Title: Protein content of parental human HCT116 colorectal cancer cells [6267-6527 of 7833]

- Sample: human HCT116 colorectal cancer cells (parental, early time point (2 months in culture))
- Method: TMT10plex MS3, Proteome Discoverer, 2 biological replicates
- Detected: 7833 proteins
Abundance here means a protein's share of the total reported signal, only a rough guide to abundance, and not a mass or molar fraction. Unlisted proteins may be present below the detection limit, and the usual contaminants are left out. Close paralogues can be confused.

symbol	description	abundance (ppm)	seen_in
PHF1	PHD finger protein 1	7.5	2/2
ZNF655	Zinc finger protein 655	7.4	2/2
YDJC	Carbohydrate deacetylase	7.4	1/2
SLC35C1	GDP-fucose transporter 1	7.4	1/2
E2F3	Transcription factor E2F3	7.4	2/2
PDCD7	Programmed cell death protein 7	7.4	2/2
EMP3	Epithelial membrane protein 3	7.4	2/2
NCOA7	Nuclear receptor coactivator 7	7.4	2/2
CBR4	3-oxoacyl-[acyl-carrier-protein] reductase	7.4	2/2
ZBTB1	Zinc finger and BTB domain-containing protein 1	7.4	2/2
PRMT2	Protein arginine N-methyltransferase 2	7.4	2/2
DHRS11	Dehydrogenase/reductase SDR family member 11	7.4	2/2
CNOT8	CCR4-NOT transcription complex subunit 8	7.3	2/2
CYP24A1	1,25-dihydroxyvitamin D(3) 24-hydroxylase, mitochondrial	7.3	2/2
RBPMS	RNA-binding protein with multiple splicing	7.3	2/2
DNAJC30	DnaJ homolog subfamily C member 30, mitochondrial	7.3	2/2
FBXL16	F-box/LRR-repeat protein 16	7.3	2/2
PPP3CC	Serine/threonine-protein phosphatase 2B catalytic subunit gamma isoform	7.3	2/2
ARG2	Arginase-2, mitochondrial	7.3	2/2
TRIM38	E3 ubiquitin-protein ligase TRIM38	7.3	2/2
ZNF512B	Zinc finger protein 512B	7.3	2/2
LZTR1	Leucine-zipper-like transcriptional regulator 1	7.3	2/2
DOCK10	Dedicator of cytokinesis protein 10	7.3	1/2
TBC1D2B	TBC1 domain family member 2B	7.3	2/2
ITPR1	Inositol 1,4,5-trisphosphate-gated calcium channel ITPR1	7.3	2/2
ASB3	Ankyrin repeat and SOCS box protein 3	7.3	2/2
CTC1	CST complex subunit CTC1	7.3	2/2
MUTYH	Adenine DNA glycosylase	7.2	2/2
SMPD2	Sphingomyelin phosphodiesterase 2	7.2	2/2
ZBTB20	Zinc finger and BTB domain-containing protein 20	7.2	2/2
RAB3A	Ras-related protein Rab-3A	7.2	2/2
DOP1A	Protein DOP1A	7.2	1/2
BORCS6	BLOC-1-related complex subunit 6	7.2	2/2
PDE4B	3',5'-cyclic-AMP phosphodiesterase 4B	7.2	1/2
RASSF2	Ras association domain-containing protein 2	7.2	2/2
ERCC5	DNA excision repair protein ERCC-5	7.2	2/2
STK25	Serine/threonine-protein kinase 25	7.2	2/2
CTDSP1	Carboxy-terminal domain RNA polymerase II polypeptide A small phosphatase 1	7.2	2/2
TICRR	Treslin	7.2	2/2
MSLN	Mesothelin	7.2	2/2
EHD3	EH domain-containing protein 3	7.2	1/2
TOP1MT	DNA topoisomerase I, mitochondrial	7.2	2/2
LIX1L	LIX1-like protein	7.2	2/2
GPS2	G protein pathway suppressor 2	7.2	1/2
RBM4B	RNA-binding protein 4B	7.2	2/2
RNF7	RING-box protein 2	7.2	2/2
USP28	Ubiquitin carboxyl-terminal hydrolase 28	7.2	2/2
SLC25A25	Mitochondrial adenyl nucleotide antiporter SLC25A25	7.1	2/2
CDCA7	Cell division cycle-associated protein 7	7.1	2/2
XYLB	Xylulose kinase	7.1	2/2
MICAL2	[F-actin]-monooxygenase MICAL2	7.1	2/2
KRT20	Keratin, type I cytoskeletal 20	7.1	2/2
ZNF594	Zinc finger protein 594	7.1	1/2
ACAD10	Acyl-CoA dehydrogenase family member 10	7.1	2/2
TMEM87B	Transmembrane protein 87B	7.1	2/2
UBE2B	Ubiquitin-conjugating enzyme E2 B	7.1	2/2
ING5	Inhibitor of growth protein 5	7.1	1/2
MFSD14B	Hippocampus abundant transcript-like protein 1	7.1	2/2
DAB2	Disabled homolog 2	7.1	2/2
RNASEL	2-5A-dependent ribonuclease	7.1	2/2
PLAU	Urokinase-type plasminogen activator	7.1	1/2
DENND1A	DENN domain-containing protein 1A	7.1	2/2
KBTBD2	Kelch repeat and BTB domain-containing protein 2	7.1	2/2
EFR3A	Protein EFR3 homolog A	7.1	2/2
ZNF701	Zinc finger protein 701	7	1/2
ABRAXAS1	BRCA1-A complex subunit Abraxas 1	7	2/2
RLIM	E3 ubiquitin-protein ligase RLIM	7	2/2
MAFF	Transcription factor MafF	7	2/2
E4F1	Transcription factor E4F1	7	2/2
ANGEL2	Protein angel homolog 2	7	1/2
PTDSS2	Phosphatidylserine synthase 2	7	2/2
TMCO4	Transmembrane and coiled-coil domain-containing protein 4	7	1/2
KRIT1	Krev interaction trapped protein 1	7	2/2
SHQ1	Protein SHQ1 homolog	7	1/2
KCNAB2	Voltage-gated potassium channel subunit beta-2	7	2/2
DVL3	Segment polarity protein dishevelled homolog DVL-3	7	2/2
SENP2	Sentrin-specific protease 2	7	2/2
SESN2	Sestrin-2	6.9	2/2
MFHAS1	Malignant fibrous histiocytoma-amplified sequence 1	6.9	2/2
STARD3	StAR-related lipid transfer protein 3	6.9	2/2
CRYM	Ketimine reductase mu-crystallin	6.9	2/2
BBLN	Bublin coiled-coil protein	6.9	2/2
PPM1L	Protein phosphatase 1L	6.9	2/2
BICD1	Protein bicaudal D homolog 1	6.9	2/2
COX18	Cytochrome c oxidase assembly protein COX18, mitochondrial	6.9	2/2
KAT5	Histone acetyltransferase KAT5	6.9	2/2
CCDC85B	Coiled-coil domain-containing protein 85B	6.8	2/2
SNX16	Sorting nexin-16	6.8	2/2
SLC25A17	Peroxisomal membrane protein PMP34	6.8	2/2
CENPO	Centromere protein O	6.8	2/2
GPSM1	G-protein-signaling modulator 1	6.8	2/2
ZNF16	Zinc finger protein 16	6.8	2/2
RGS3	Regulator of G-protein signaling 3	6.8	2/2
GORAB	RAB6-interacting golgin	6.8	2/2
FAM117A	Protein FAM117A	6.8	2/2
BCAR3	Breast cancer anti-estrogen resistance protein 3	6.8	2/2
SLC12A6	Solute carrier family 12 member 6	6.8	2/2
DPH3	Diphthamide biosynthesis protein 3	6.8	1/2
MICB	MHC class I polypeptide-related sequence B	6.7	2/2
COMMD7	COMM domain-containing protein 7	6.7	2/2
CHD9	Chromodomain-helicase-DNA-binding protein 9	6.7	2/2
TTC13	Tetratricopeptide repeat protein 13	6.7	2/2
SLC1A4	Neutral amino acid transporter A	6.7	2/2
FANCB	Fanconi anemia group B protein	6.7	2/2
KHNYN	Protein KHNYN	6.7	2/2
ALKBH8	tRNA (carboxymethyluridine(34)-5-O)-methyltransferase ALKBH8	6.7	2/2
SLC52A2	Solute carrier family 52, riboflavin transporter, member 2	6.7	1/2
NACC2	Nucleus accumbens-associated protein 2	6.7	2/2
SECISBP2L	Selenocysteine insertion sequence-binding protein 2-like	6.7	2/2
ARL5B	ADP-ribosylation factor-like protein 5B	6.7	1/2
CEP41	Centrosomal protein of 41 kDa	6.7	2/2
IRS2	Insulin receptor substrate 2	6.7	2/2
CHPF2	Chondroitin sulfate glucuronyltransferase	6.7	2/2
PRKAR1B	cAMP-dependent protein kinase type I-beta regulatory subunit	6.7	2/2
SFT2D2	Vesicle transport protein SFT2B	6.7	1/2
HSP90AA4P	Putative heat shock protein HSP 90-alpha A4	6.7	2/2
SUV39H1	Histone-lysine N-methyltransferase SUV39H1	6.7	2/2
ORAI1	Calcium release-activated calcium channel protein 1	6.7	2/2
WDR53	WD repeat-containing protein 53	6.7	2/2
MTFR1L	Mitochondrial fission regulator 1-like	6.7	2/2
CLIC3	Chloride intracellular channel protein 3	6.7	2/2
PPP2R2D	Serine/threonine-protein phosphatase 2A 55 kDa regulatory subunit B delta isoform	6.6	2/2
AGAP2	Arf-GAP with GTPase, ANK repeat and PH domain-containing protein 2	6.6	2/2
ANGEL1	Protein angel homolog 1	6.6	2/2
MOSPD1	Motile sperm domain-containing protein 1	6.6	2/2
ZNF668	Zinc finger protein 668	6.6	1/2
IPO13	Importin-13	6.6	2/2
NSUN3	tRNA (cytosine(34)-C(5))-methyltransferase, mitochondrial	6.6	2/2
FAM168A	Protein FAM168A	6.6	1/2
CNTNAP3	Contactin-associated protein-like 3	6.6	1/2
GMIP	GEM-interacting protein	6.6	2/2
RNF216	E3 ubiquitin-protein ligase RNF216	6.6	2/2
SERGEF	Secretion-regulating guanine nucleotide exchange factor	6.6	2/2
MZT1	Mitotic-spindle organizing protein 1	6.6	1/2
VEPH1	Ventricular zone-expressed PH domain-containing protein homolog 1	6.6	1/2
C15orf39	Uncharacterized protein C15orf39	6.6	1/2
FASTKD1	FAST kinase domain-containing protein 1, mitochondrial	6.6	2/2
VMP1	Vacuole membrane protein 1	6.5	1/2
BRD9	Bromodomain-containing protein 9	6.5	1/2
SLC12A4	Solute carrier family 12 member 4	6.5	2/2
IFT22	Intraflagellar transport protein 22 homolog	6.5	2/2
TECPR2	Tectonin beta-propeller repeat-containing protein 2	6.5	2/2
MBLAC2	Acyl-coenzyme A thioesterase MBLAC2	6.5	2/2
GNB5	Guanine nucleotide-binding protein subunit beta-5	6.5	2/2
TRMT44	Probable tRNA (uracil-O(2)-)-methyltransferase	6.5	2/2
KLHL9	Kelch-like protein 9	6.5	2/2
STARD3NL	STARD3 N-terminal-like protein	6.5	1/2
MANBA	Beta-mannosidase	6.5	2/2
MARF1	Meiosis regulator and mRNA stability factor 1	6.5	2/2
PRELID3B	PRELI domain containing protein 3B	6.5	2/2
LRATD2	Protein LRATD2	6.5	2/2
ZBTB8OS	Protein archease	6.5	2/2
KXD1	KxDL motif-containing protein 1	6.5	2/2
GGT1	Glutathione hydrolase 1 proenzyme	6.5	2/2
RPGR	X-linked retinitis pigmentosa GTPase regulator	6.4	2/2
KDM6A	Lysine-specific demethylase 6A	6.4	2/2
SORBS1	Sorbin and SH3 domain-containing protein 1	6.4	2/2
ELOVL7	Very long chain fatty acid elongase 7	6.4	1/2
UNC13B	Protein unc-13 homolog B	6.4	2/2
IFT122	Intraflagellar transport protein 122 homolog	6.4	2/2
TRMT61A	tRNA (adenine(58)-N(1))-methyltransferase catalytic subunit TRMT61A	6.4	2/2
DEGS1	Sphingolipid delta(4)-desaturase DES1	6.4	2/2
N4BP2	NEDD4-binding protein 2	6.4	2/2
POLI	DNA polymerase iota	6.4	2/2
ITM2C	Integral membrane protein 2C	6.3	2/2
MASTL	Serine/threonine-protein kinase greatwall	6.3	2/2
FAM8A1	Protein FAM8A1	6.3	2/2
SHROOM1	Protein Shroom1	6.3	2/2
ZNF324	Zinc finger protein 324A	6.3	2/2
DOT1L	Histone-lysine N-methyltransferase, H3 lysine-79 specific	6.3	2/2
PLSCR3	Phospholipid scramblase 3	6.3	2/2
ARID3A	AT-rich interactive domain-containing protein 3A	6.3	2/2
PEDS1	Plasmanylethanolamine desaturase 1	6.3	2/2
EPG5	Ectopic P granules protein 5 homolog	6.3	2/2
ATXN7	Ataxin-7	6.3	2/2
TRIM14	Tripartite motif-containing protein 14	6.3	2/2
RPP25	Ribonuclease P protein subunit p25	6.3	2/2
BRD3	Bromodomain-containing protein 3	6.2	2/2
DGKQ	Diacylglycerol kinase theta	6.2	2/2
AGGF1	Angiogenic factor with G patch and FHA domains 1	6.2	2/2
RAB33B	Ras-related protein Rab-33B	6.2	2/2
SYTL4	Synaptotagmin-like protein 4	6.2	2/2
PI4K2B	Phosphatidylinositol 4-kinase type 2-beta	6.2	2/2
RNPC3	RNA-binding region-containing protein 3	6.2	2/2
POLG2	DNA polymerase subunit gamma-2	6.2	1/2
EBAG9	Receptor-binding cancer antigen expressed on SiSo cells	6.2	1/2
RAB11FIP2	Rab11 family-interacting protein 2	6.2	2/2
TRIM2	Tripartite motif-containing protein 2	6.2	2/2
DDX12P	Putative ATP-dependent DNA helicase DDX12	6.2	1/2
FZD2	Frizzled-2	6.1	2/2
OSBP2	Oxysterol-binding protein 2	6.1	2/2
ESAM	Endothelial cell-selective adhesion molecule	6.1	1/2
NPTXR	Neuronal pentraxin receptor	6.1	2/2
HSD17B8	(3R)-3-hydroxyacyl-CoA dehydrogenase	6.1	2/2
LARP6	La-related protein 6	6.1	2/2
SLC6A6	Sodium- and chloride-dependent taurine transporter	6.1	2/2
PRMT9	Protein arginine N-methyltransferase 9	6.1	2/2
ADGRA3	Adhesion G protein-coupled receptor A3	6.1	2/2
COA5	Cytochrome c oxidase assembly factor 5	6.1	2/2
FBXL19	F-box/LRR-repeat protein 19	6.1	2/2
MGAT5	Alpha-1,6-mannosylglycoprotein 6-beta-N-acetylglucosaminyltransferase A	6.1	2/2
FBXL17	F-box/LRR-repeat protein 17	6.1	1/2
ZNF417	Zinc finger protein 417	6.1	1/2
TTC21B	Tetratricopeptide repeat protein 21B	6.1	2/2
IFNGR1	Interferon gamma receptor 1	6.1	1/2
NTAQ1	Protein N-terminal glutamine amidohydrolase	6.1	2/2
RAB43	Ras-related protein Rab-43	6.1	2/2
ARAP3	Arf-GAP with Rho-GAP domain, ANK repeat and PH domain-containing protein 3	6	2/2
ESCO2	N-acetyltransferase ESCO2	6	2/2
MBTPS1	Membrane-bound transcription factor site-1 protease	6	2/2
SHFL	Shiftless antiviral inhibitor of ribosomal frameshifting protein	6	2/2
HSP90AA2P	Heat shock protein HSP 90-alpha A2	6	2/2
ABCD1	ATP-binding cassette sub-family D member 1	6	2/2
TBC1D1	TBC1 domain family member 1	6	2/2
LRCH4	Leucine-rich repeat and calponin homology domain-containing protein 4	6	2/2
RPS27L	Ribosomal protein eS27-like	6	1/2
FAM98C	Protein FAM98C	6	2/2
GAS2L1	GAS2-like protein 1	6	2/2
GLDC	Glycine dehydrogenase (decarboxylating), mitochondrial	6	2/2
UBXN2B	UBX domain-containing protein 2B	6	2/2
PPOX	Protoporphyrinogen oxidase	6	2/2
PITPNM1	Membrane-associated phosphatidylinositol transfer protein 1	6	2/2
TRIM41	E3 ubiquitin-protein ligase TRIM41	6	2/2
PSD3	PH and SEC7 domain-containing protein 3	6	1/2
AMD1	S-adenosylmethionine decarboxylase proenzyme	6	2/2
SAMD4A	Protein Smaug homolog 1	6	2/2
C6orf47	Uncharacterized protein C6orf47	6	2/2
LRRC8D	Volume-regulated anion channel subunit LRRC8D	5.9	2/2
GON4L	GON-4-like protein	5.9	2/2
WNT16	Protein Wnt-16	5.9	2/2
ZNF770	Zinc finger protein 770	5.9	1/2
ZMIZ2	Zinc finger MIZ domain-containing protein 2	5.9	2/2
SPOP	Speckle-type POZ protein	5.9	2/2
TSPAN5	Tetraspanin-5	5.9	1/2
TBC1D13	TBC1 domain family member 13	5.9	2/2
DUSP4	Dual specificity protein phosphatase 4	5.9	2/2
EEF2KMT	Protein-lysine N-methyltransferase EEF2KMT	5.9	1/2
AXL	Tyrosine-protein kinase receptor UFO	5.9	2/2
KDF1	Keratinocyte differentiation factor 1	5.9	2/2
MYORG	Myogenesis-regulating glycosidase	5.9	2/2
HUS1	Checkpoint protein HUS1	5.9	2/2
UNC13C	Protein unc-13 homolog C	5.8	1/2
KIRREL1	Kin of IRRE-like protein 1	5.8	2/2
MRFAP1L2	MORF4 family associated protein 1 like 2	5.8	1/2
TMEM127	Transmembrane protein 127	5.8	1/2
RBM15B	Putative RNA-binding protein 15B	5.8	2/2
BPGM	Bisphosphoglycerate mutase	5.8	2/2
TANGO6	Transport and Golgi organization protein 6 homolog	5.8	2/2
SGMS2	Phosphatidylcholine:ceramide cholinephosphotransferase 2	5.8	2/2
CDC25B	M-phase inducer phosphatase 2	5.8	2/2
EFCAB14	EF-hand calcium-binding domain-containing protein 14	5.8	2/2
DNMT3A	DNA (cytosine-5)-methyltransferase 3A	5.8	2/2
PRKCE	Protein kinase C epsilon type	5.8	2/2
CNTNAP3B	Contactin-associated protein-like 3B	5.7	1/2
ZNF618	Zinc finger protein 618	5.7	2/2
MAP3K11	Mitogen-activated protein kinase kinase kinase 11	5.7	1/2
ZSCAN21	Zinc finger and SCAN domain-containing protein 21	5.7	2/2
RAB24	Ras-related protein Rab-24	5.7	2/2
TPPP	Tubulin polymerization-promoting protein	5.7	2/2
MED21	Mediator of RNA polymerase II transcription subunit 21	5.7	2/2
FIG4	Polyphosphoinositide phosphatase	5.7	2/2